Title: Schizosaccharomyces pombe sif1 (Sad1-interacting factor 1)

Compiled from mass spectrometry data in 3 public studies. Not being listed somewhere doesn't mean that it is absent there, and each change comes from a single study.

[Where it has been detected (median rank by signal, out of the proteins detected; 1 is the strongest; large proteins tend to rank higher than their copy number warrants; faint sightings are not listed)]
cultured cells | #2200 of 3600 (1 study)

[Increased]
Schizosaccharomyces pombe whole-cell lysates | phosphate-free medium for 8 h vs before starvation | 1.5×
Schizosaccharomyces pombe whole-cell lysates | phosphate-free medium for 12 h vs before starvation | 1.5×

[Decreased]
culture medium of Schizosaccharomyces pombe cells grown in defined synthetic medium for 12 h | phosphate starvation for 12 h vs phosphate-replete medium | 2.1× (n=3)